**Protein content of TCA/acetone-precipitated serum from uninfected DBA/2 mice**

Serum was collected by cardiac puncture from uninfected adult male DBA/2 mice that served as controls in a malaria-associated lung injury study. Before digestion, proteins were precipitated with trichloroacetic acid in acetone, a simple way to reduce albumin so that less abundant serum proteins can be seen. Peptides were then measured by label-free shotgun mass spectrometry.

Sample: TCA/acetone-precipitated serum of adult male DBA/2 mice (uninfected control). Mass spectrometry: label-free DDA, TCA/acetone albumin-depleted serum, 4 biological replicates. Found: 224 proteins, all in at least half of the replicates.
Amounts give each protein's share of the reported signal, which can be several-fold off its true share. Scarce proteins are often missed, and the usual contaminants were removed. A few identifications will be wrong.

| rank | gene or accession | protein name | share (%) |
| --- | --- | --- | --- |
| 1 | Alb | Albumin | 18 |
| 2 | Pzp | Pregnancy zone protein | 15 |
| 3 | Tf | Serotransferrin | 12 |
| 4 | Serpina3k | Serine protease inhibitor A3K | 6.7 |
| 5 | Serpina1b | Alpha-1-antitrypsin 1-2 | 6.3 |
| 6 | Mug1 | Murinoglobulin-1 | 5.6 |
| 7 | Apoa1 | Apolipoprotein A-I | 3.8 |
| 8 | C3 | Complement C3 | 3.4 |
| 9 | Hpx | Hemopexin | 2.7 |
| 10 | Hbb-b1 | Hemoglobin subunit beta-1 | 1.8 |
| 11 | Ahsg | Alpha-2-HS-glycoprotein | 1.8 |
| 12 | Serpina1a | Alpha-1-antitrypsin 1-1 | 1.7 |
| 13 | Hba | Hemoglobin subunit alpha | 1.5 |
| 14 | Kng1 | Kininogen-1 | 1.3 |
| 15 | Ttr | Transthyretin | 1.2 |
| 16 | Ces1c | Carboxylesterase 1C | 1 |
| 17 | Plg | Plasminogen | 0.98 |
| 18 | Cp | Ceruloplasmin | 0.86 |
| 19 | Apoh | Beta-2-glycoprotein 1 | 0.71 |
| 20 | Serpinc1 | Antithrombin-III | 0.71 |
| 21 | Fn1 | Fibronectin | 0.59 |
| 22 | Clu | Clusterin | 0.55 |
| 23 | Ighm | Immunoglobulin heavy constant mu | 0.5 |
| 24 | Itih4 | Inter alpha-trypsin inhibitor, heavy chain 4 | 0.45 |
| 25 | Apoa4 | Apolipoprotein A-IV | 0.45 |
| 26 | Gc | Vitamin D-binding protein | 0.44 |
| 27 | C4b | Complement C4-B | 0.4 |
| 28 | Apoc3 | Apolipoprotein C-III | 0.38 |
| 29 | Cfh | Complement factor H | 0.35 |
| 30 | F2 | Prothrombin | 0.35 |
| 31 | Gsn | Gelsolin | 0.34 |
| 32 | H2-Q10 | H-2 class I histocompatibility antigen, Q10 alpha chain | 0.34 |
| 33 | Hbb-b2 | Hemoglobin subunit beta-2 | 0.33 |
| 34 | Hp | Haptoglobin | 0.31 |
| 35 | Serpinf2 | Alpha-2-antiplasmin | 0.29 |
| 36 | Lcat | Phosphatidylcholine-sterol acyltransferase | 0.27 |
| 37 | Itih2 | Inter-alpha-trypsin inhibitor heavy chain H2 | 0.23 |
| 38 | Vtn | Vitronectin | 0.21 |
| 39 | Itih3 | Inter-alpha-trypsin inhibitor heavy chain H3 | 0.21 |
| 40 | Inhca | Inhibitor of carbonic anhydrase | 0.2 |
| 41 | Apob | Apolipoprotein B-100 | 0.2 |
| 42 | Cfb | Complement factor B | 0.19 |
| 43 | C4bpa | C4b-binding protein | 0.19 |
| 44 | Serpina1d | Alpha-1-antitrypsin 1-4 | 0.18 |
| 45 | Gpld1 | Phosphatidylinositol-glycan-specific phospholipase D | 0.18 |
| 46 | Serping1 | Plasma protease C1 inhibitor | 0.17 |
| 47 | Cfi | Complement factor I | 0.13 |
| 48 | Cpn2 | Carboxypeptidase N subunit 2 | 0.13 |
| 49 | Pon1 | Serum paraoxonase/arylesterase 1 | 0.13 |
| 50 | Itih1 | Inter-alpha-trypsin inhibitor heavy chain H1 | 0.13 |
| 51 | C8b | Complement component C8 beta chain | 0.13 |
| 52 | Ighg1 | Ig gamma-1 chain C region, membrane-bound form | 0.13 |
| 53 | Fetub | Fetuin-B | 0.11 |
| 54 | Serpina6 | Corticosteroid-binding globulin | 0.11 |
| 55 | Orm1 | Alpha-1-acid glycoprotein 1 | 0.11 |
| 56 | Afm | Afamin | 0.1 |
| 57 | C9 | Complement component C9 | 0.1 |
| 58 | Apoa2 | Apolipoprotein A-II | 0.1 |
| 59 | Apcs | Serum amyloid P-component | 0.1 |
| 60 | Ighg2a | Immunoglobulin heavy constant gamma 2A | 0.096 |
| 61 | Klkb1 | Plasma kallikrein | 0.096 |
| 62 | Igkc | Immunoglobulin kappa constant | 0.096 |
| 63 | C8g | Complement component C8 gamma chain | 0.095 |
| 64 | Thbs1 | Thrombospondin-1 | 0.093 |
| 65 | Ambp | Protein AMBP | 0.09 |
| 66 | F10 | Coagulation factor X | 0.089 |
| 67 | B2m | Beta-2-microglobulin | 0.087 |
| 68 | Cfp | Properdin | 0.083 |
| 69 | Azgp1 | Zinc-alpha-2-glycoprotein | 0.082 |
| 70 | Lifr | Leukemia inhibitory factor receptor | 0.08 |
| 71 | Apoe | Apolipoprotein E | 0.078 |
| 72 | Serpind1 | Heparin cofactor 2 | 0.078 |
| 73 | Qsox1 | Sulfhydryl oxidase 1 | 0.072 |
| 74 | C8a | Complement component C8 alpha chain | 0.071 |
| 75 | Cpn1 | Carboxypeptidase N catalytic chain | 0.065 |
| 76 | Hrg | Histidine-rich glycoprotein | 0.057 |
| 77 | Serpina3n | Serine protease inhibitor A3N | 0.056 |
| 78 | Apod | Apolipoprotein D | 0.056 |
| 79 | Actb | Actin, cytoplasmic 1 | 0.043 |
| 80 | Gpx3 | Glutathione peroxidase 3 | 0.043 |
| 81 | Mup2 | Major urinary protein 2 | 0.042 |
| 82 | Serpina10 | Protein Z-dependent protease inhibitor | 0.042 |
| 83 | P03987 | Ig gamma-3 chain C region | 0.04 |
| 84 | Cfd | Complement factor D | 0.038 |
| 85 | Saa4 | Serum amyloid A-4 protein | 0.038 |
| 86 | Lum | Lumican | 0.038 |
| 87 | Cd5l | CD5 antigen-like | 0.035 |
| 88 | Selenop | Selenoprotein P | 0.034 |
| 89 | P01807 | Ig heavy chain V region X44 | 0.031 |
| 90 | Jchain | Immunoglobulin J chain | 0.03 |
| 91 | C1qb | Complement C1q subcomponent subunit B | 0.03 |
| 92 | Apom | Apolipoprotein M | 0.03 |
| 93 | C1ra | Complement C1r-A subcomponent | 0.029 |
| 94 | Pglyrp2 | N-acetylmuramoyl-L-alanine amidase | 0.029 |
| 95 | C2 | Complement C2 | 0.028 |
| 96 | F12 | Coagulation factor XII | 0.026 |
| 97 | P01631 | Ig kappa chain V-II region 26-10 | 0.026 |
| 98 | Mbl2 | Mannose-binding protein C | 0.023 |
| 99 | Pf4 | Platelet factor 4 | 0.023 |
| 100 | Apoc2 | Apolipoprotein C-II | 0.022 |
| 101 | Proz | Vitamin K-dependent protein Z | 0.021 |
| 102 | Mbl1 | Mannose-binding protein A | 0.02 |
| 103 | P06330 | Ig heavy chain V region AC38 205.12 | 0.02 |
| 104 | Rbp4 | Retinol-binding protein 4 | 0.02 |
| 105 | Il1rap | Interleukin-1 receptor accessory protein | 0.02 |
| 106 | P01630 | Ig kappa chain V-II region 7S34.1 | 0.017 |
| 107 | Agt | Angiotensinogen | 0.017 |
| 108 | P01843 | Ig lambda-1 chain C region | 0.015 |
| 109 | Vcam1 | Vascular cell adhesion protein 1 | 0.014 |
| 110 | Igfals | Insulin-like growth factor-binding protein complex acid labile subunit | 0.013 |
| 111 | Hgfac | Hepatocyte growth factor activator serine protease | 0.013 |
| 112 | Pltp | Phospholipid transfer protein | 0.013 |
| 113 | Adipoq | Adiponectin | 0.011 |
| 114 | Spp2 | Secreted phosphoprotein 24 | 0.01 |
| 115 | Ighg2b | Immunoglobulin heavy constant gamma 2B | 0.01 |
| 116 | Serpina3m | Serine protease inhibitor A3M | 0.0099 |
| 117 | Ca2 | Carbonic anhydrase 2 | 0.0097 |
| 118 | Apoc1 | Apolipoprotein C-I | 0.0094 |
| 119 | Apoc4 | Apolipoprotein C-IV | 0.0092 |
| 120 | Masp1 | Mannan-binding lectin serine protease 1 | 0.0089 |
| 121 | F13b | Coagulation factor XIII B chain | 0.0088 |
| 122 | P01878 | Ig alpha chain C region | 0.0088 |
| 123 | P01786 | Ig heavy chain V region MOPC 47A | 0.0088 |
| 124 | Igkv12-41 | Immunoglobulin kappa chain variable 12-41 | 0.0082 |
| 125 | Crp | C-reactive protein | 0.008 |
| 126 | C1qa | Complement C1q subcomponent subunit A | 0.008 |
| 127 | F5 | Coagulation factor V | 0.0074 |
| 128 | P01797 | Ig heavy chain V-III region U61 | 0.0066 |
| 129 | Fbln1 | Fibulin-1 | 0.0062 |
| 130 | Ces1 | Liver carboxylesterase 1 | 0.0061 |
| 131 | Cpb2 | Carboxypeptidase B2 | 0.0058 |
| 132 | Fga | Fibrinogen alpha chain | 0.0058 |
| 133 | Saa1 | Serum amyloid A-1 protein | 0.0057 |
| 134 | Ctsb | Cathepsin B | 0.0055 |
| 135 | Fcn1 | Ficolin-1 | 0.0051 |
| 136 | Acta1 | Actin, alpha skeletal muscle | 0.005 |
| 137 | Cpq | Carboxypeptidase Q | 0.0049 |
| 138 | C1s1 | Complement C1s-1 subcomponent | 0.0046 |
| 139 | Gapdh | Glyceraldehyde-3-phosphate dehydrogenase | 0.0044 |
| 140 | Sod3 | Extracellular superoxide dismutase [Cu-Zn] | 0.0044 |
| 141 | Aldoa | Fructose-bisphosphate aldolase A | 0.0043 |
| 142 | Igkv5-48 | Immunoglobulin kappa variable 5-48 | 0.0042 |
| 143 | P01671 | Ig kappa chain V-III region PC 7175 | 0.0042 |
| 144 | P01644 | Ig kappa chain V-V region HP R16.7 | 0.004 |
| 145 | Gp1ba | Platelet glycoprotein Ib alpha chain | 0.004 |
| 146 | Pla2g7 | Platelet-activating factor acetylhydrolase | 0.0039 |
| 147 | A2m | Alpha-2-macroglobulin-P | 0.0038 |
| 148 | P01660 | Ig kappa chain V-III region PC 3741/TEPC 111 | 0.0038 |
| 149 | Csf1r | Macrophage colony-stimulating factor 1 receptor | 0.0034 |
| 150 | P01638 | Ig kappa chain V-V region L6 | 0.0031 |
| 151 | Efemp1 | EGF-containing fibulin-like extracellular matrix protein 1 | 0.003 |
| 152 | Sparcl1 | SPARC-like protein 1 | 0.0028 |
| 153 | P01723 | Ig lambda-1 chain V region | 0.0027 |
| 154 | Fabp3 | Fatty acid-binding protein, heart | 0.0027 |
| 155 | Prdx2 | Peroxiredoxin-2 | 0.0025 |
| 156 | P01803 | Ig heavy chain V region AMPC1 | 0.0023 |
| 157 | Amy1 | Alpha-amylase 1 | 0.0023 |
| 158 | Hspa4 | Heat shock 70 kDa protein 4 | 0.0023 |
| 159 | P10404 | MLV-related proviral Env polyprotein | 0.0023 |
| 160 | Hspa8 | Heat shock cognate 71 kDa protein | 0.0022 |
| 161 | P01654 | Ig kappa chain V-III region PC 2880/PC 1229 | 0.0021 |
| 162 | Iglc2 | Ig lambda-2 chain C region | 0.0021 |
| 163 | Mdh1 | Malate dehydrogenase, cytoplasmic | 0.0021 |
| 164 | Mup17 | Major urinary protein 17 | 0.0021 |
| 165 | Ca1 | Carbonic anhydrase 1 | 0.002 |
| 166 | Ctsz | Cathepsin Z | 0.002 |
| 167 | Habp2 | Factor VII-activating protease | 0.0019 |
| 168 | Mb | Myoglobin | 0.0018 |
| 169 | Blvrb | Flavin reductase (NADPH) | 0.0018 |
| 170 | P01636 | Ig kappa chain V-V region MOPC 149 | 0.0017 |
| 171 | Igkv9-120 | Immunoglobulin kappa chain variable 9-120 | 0.0017 |
| 172 | Pkm | Pyruvate kinase PKM | 0.0013 |
| 173 | Fabp4 | Fatty acid-binding protein, adipocyte | 0.0012 |
| 174 | Ckm | Creatine kinase M-type | 0.0012 |
| 175 | P01791 | Ig heavy chain V region HPCM6 | 0.0012 |
| 176 | P01665 | Ig kappa chain V-III region PC 7043 | 0.0012 |
| 177 | Mmrn1 | Multimerin-1 | 0.0011 |
| 178 | Ldha | L-lactate dehydrogenase A chain | 0.001 |
| 179 | Serpina1c | Alpha-1-antitrypsin 1-3 | 0.00098 |
| 180 | Ca3 | Carbonic anhydrase 3 | 0.00097 |
| 181 | Lbp | Lipopolysaccharide-binding protein | 0.00096 |
| 182 | Psma6 | Proteasome subunit alpha type-6 | 0.00092 |
| 183 | P01663 | Ig kappa chain V-III region PC 4050 | 0.00091 |
| 184 | Psma7 | Proteasome subunit alpha type-7 | 0.00087 |
| 185 | Ldhb | L-lactate dehydrogenase B chain | 0.00074 |
| 186 | Grn | Progranulin | 0.00072 |
| 187 | P18528 | Ig heavy chain V region 6.96 | 0.00067 |
| 188 | H2-K1 | H-2 class I histocompatibility antigen, K-D alpha chain | 0.00065 |
| 189 | Lcp1 | Plastin-2 | 0.00065 |
| 190 | Eno3 | Beta-enolase | 0.00064 |
| 191 | Marcks | Myristoylated alanine-rich C-kinase substrate | 0.00062 |
| 192 | Mst1 | Hepatocyte growth factor-like protein | 0.00058 |
| 193 | Sod1 | Superoxide dismutase [Cu-Zn] | 0.00056 |
| 194 | Uba52 | Ubiquitin-ribosomal protein eL40 fusion protein | 0.00053 |
| 195 | Fgg | Fibrinogen gamma chain | 0.00051 |
| 196 | P01657 | Ig kappa chain V-III region PC 2413 | 0.00048 |
| 197 | Psma5 | Proteasome subunit alpha type-5 | 0.00047 |
| 198 | P01750 | Ig heavy chain V region 102 | 0.00045 |
| 199 | Cat | Catalase | 0.00044 |
| 200 | Psap | Prosaposin | 0.0004 |
| 201 | Cycs | Cytochrome c, somatic | 0.0004 |
| 202 | Nme2 | Nucleoside diphosphate kinase B | 0.00037 |
| 203 | P18524 | Ig heavy chain V region RF | 0.00036 |
| 204 | Hspa5 | Endoplasmic reticulum chaperone BiP | 0.00035 |
| 205 | Psma1 | Proteasome subunit alpha type-1 | 0.00035 |
| 206 | H2-Q8 | H-2 class I histocompatibility antigen, Q8 alpha chain | 0.00034 |
| 207 | Coro1a | Coronin-1A | 0.00028 |
| 208 | Orm2 | Alpha-1-acid glycoprotein 2 | 0.00028 |
| 209 | Tgfbi | Transforming growth factor-beta-induced protein ig-h3 | 0.00024 |
| 210 | Saa2 | Serum amyloid A-2 protein | 0.00022 |
| 211 | Tpi1 | Triosephosphate isomerase | 0.00021 |
| 212 | Fgb | Fibrinogen beta chain | 0.0002 |
| 213 | H2-L | H-2 class I histocompatibility antigen, L-D alpha chain | 0.00017 |
| 214 | H2-D1 | H-2 class I histocompatibility antigen, D-K alpha chain | 0.00017 |
| 215 | Psmb1 | Proteasome subunit beta type-1 | 0.00016 |
| 216 | Lap3 | Cytosol aminopeptidase | 0.00014 |
| 217 | Ctss | Cathepsin S | 0.00011 |
| 218 | Pgk1 | Phosphoglycerate kinase 1 | 0.00011 |
| 219 | Psmb4 | Proteasome subunit beta type-4 | 0.000093 |
| 220 | Bpifa2 | BPI fold-containing family A member 2 | 0.000077 |
| 221 | Eno1 | Alpha-enolase | 0.000073 |
| 222 | Slc4a1 | Band 3 anion transport protein | 0.000051 |
| 223 | Sell | L-selectin | 0.000043 |
| 224 | P01661 | Ig kappa chain V-III region MOPC 63 | 0.000028 |

The top of the list is typical of mouse serum: albumin, pregnancy zone protein (a mouse alpha-macroglobulin), transferrin, several serine protease inhibitors, murinoglobulin, apolipoprotein A-I and complement C3, nearly all made by the liver. Hemoglobin chains are also present, which commonly come from some red cell lysis during clotting and cardiac puncture. Values are each protein's share of the total measured signal, not absolute amounts.